PF3D7_0920100 – Chaperone, putative, Plasmodium falciparum

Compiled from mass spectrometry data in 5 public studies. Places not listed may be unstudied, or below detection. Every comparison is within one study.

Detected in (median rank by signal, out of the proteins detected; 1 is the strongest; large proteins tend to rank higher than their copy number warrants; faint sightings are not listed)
- cultured cells (Plasmodium falciparum with Homo sapiens); no. 740 of 2600 (1 study)
- asexual blood stage (Plasmodium falciparum with Homo sapiens); no. 1500 of 5900 (1 study)
- cultured cells; no. 1700 of 3800 (2 studies, 1600 to 1800)
- stage V gametocytes; no. 1300 of 2300 (1 study)
- gametocytes; no. 2600 of 4700 (1 study)